## Coronin (CORO7-PAM16) in Homo sapiens

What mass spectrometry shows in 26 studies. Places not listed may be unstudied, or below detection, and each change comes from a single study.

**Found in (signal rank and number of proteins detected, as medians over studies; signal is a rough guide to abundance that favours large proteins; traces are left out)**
  memory T cells	no. 310 of 5500 (1 study)
  T2 cells	no. 400 of 4700 (1 study)
  GSC456 glioblastoma stem cells	no. 510 of 7000 (1 study)
  naive T cells	no. 590 of 5400 (1 study)
  NALM-6 cells	no. 960 of 8100 (1 study)
  cervical squamous cell carcinoma cells	no. 1200 of 6300 (1 study)
  HUVEC-CS cells	no. 1400 of 5900 (1 study)
  cancer cell lines	no. 1600 of 7300 (1 study)
  embryoid bodies	no. 2100 of 9500 (1 study)
  blood platelets	no. 1400 of 4100 (1 study)
  pancreatic islets	no. 1500 of 4700 (1 study)
  foreskin fibroblasts	no. 2400 of 9000 (1 study)
  SK-N-SH cells (Homo sapiens with Severe acute respiratory syndrome coronavirus 2)	no. 1800 of 4600 (1 study)
  OKF6/TERT1 cells	no. 1800 of 4100 (1 study)
  Ewing sarcoma cells	no. 2500 of 7300 (1 study)
  white matter	no. 2500 of 6900 (1 study)
  coronary artery smooth muscle cells	no. 2100 of 4000 (1 study)
  premotor cortex	no. 2000 of 3700 (1 study)
  gingival fibroblasts (Homo sapiens with Human alphaherpesvirus 1)	no. 3000 of 5200 (1 study)
  N/TERT keratinocytes	no. 2900 of 4700 (1 study)

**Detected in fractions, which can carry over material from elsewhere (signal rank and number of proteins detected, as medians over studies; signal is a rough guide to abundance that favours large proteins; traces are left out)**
  KG-1a cells, SMA-resistant membranes	no. 790 of 2700 (1 study)

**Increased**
  human NGN3-inducible iPSC-derived neurons (NGN3m line) differentiated in culture | day 5 vs day 0 of doxycycline-induced NGN3 differentiation | 2.1x (n=3)
  human NGN3-inducible iPSC-derived neurons (NGN3m line) differentiated in culture | day 5 vs day 3 of doxycycline-induced NGN3 differentiation | 1.6x (n=3)
  human SH-SY5Y neuroblastoma cells | retinoic acid then retinoic acid plus TPA in 10% FBS for 6 days vs undifferentiated | 2.1x (n=3)
  human SH-SY5Y neuroblastoma cells | retinoic acid then retinoic acid plus TPA in 3% FBS for 6 days vs undifferentiated | 1.8x (n=3)

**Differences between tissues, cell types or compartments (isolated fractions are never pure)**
  Homo sapiens CD4+ T cells | membrane/organelle fraction vs cytosol, resting cells | 8.8x higher (n=3)
  Homo sapiens | foreskin fibroblasts vs HS980 embryonic stem cells | 1.4x lower (n=3)
  laser-microdissected formalin-fixed paraffin-embedded lung sections from people with idiopathic pulmonary fibrosis | blood vessels vs alveoli | 2.2x higher (n=3)

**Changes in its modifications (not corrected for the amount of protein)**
  S462 phosphorylation (A0A0A6YYL4): human pancreatic ductal adenocarcinoma cells | copanlisib (24 h) vs vehicle control (24 h) | 2.1x higher (n=3)
  S462 phosphorylation (A0A0A6YYL4): human pancreatic ductal adenocarcinoma cells | copanlisib plus subasumstat (24 h) vs vehicle control (24 h) | 2.4x higher (n=3)
  S465 phosphorylation (A0A0A6YYL4): human pancreatic ductal adenocarcinoma cells | copanlisib (24 h) vs vehicle control (24 h) | 3.7x higher (n=3)
  S465 phosphorylation (A0A0A6YYL4): human pancreatic ductal adenocarcinoma cells | copanlisib plus subasumstat (24 h) vs vehicle control (24 h) | 3x higher (n=3)
  S465 phosphorylation (A0A0A6YYL4): human RPE-1 retinal pigment epithelial cells | DYRK1A(WT)-SFB overexpression vs parental | 1.7x lower (n=4)
  S465 phosphorylation (A0A0A6YYL4): human RPE-1 retinal pigment epithelial cells | kinase-dead DYRK1A(K188R)-SFB vs wild-type DYRK1A-SFB overexpression | 1.7x higher (n=4)
  S668 phosphorylation (A0A0A6YYL4): human MM.1S multiple myeloma cells | 18 nM carfilzomib (24 h) vs DMSO | 19x higher (n=3)